# Xenopus tropicalis sdha (Succinate dehydrogenase [ubiquinone] flavoprotein subunit, mitochondrial) [Q28ED0]

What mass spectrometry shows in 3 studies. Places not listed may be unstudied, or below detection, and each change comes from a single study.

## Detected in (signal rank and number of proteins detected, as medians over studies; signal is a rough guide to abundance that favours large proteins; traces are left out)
embryo | #55 of 1900 (1 study)
toe tip with claw | #700 of 2100 (1 study)
toe tip | #750 of 2300 (1 study)
back skin | #740 of 2100 (1 study)

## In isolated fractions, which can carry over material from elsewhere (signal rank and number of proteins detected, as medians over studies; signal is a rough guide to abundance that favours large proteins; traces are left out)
skin, stratum corneum | #290 of 1200 (1 study)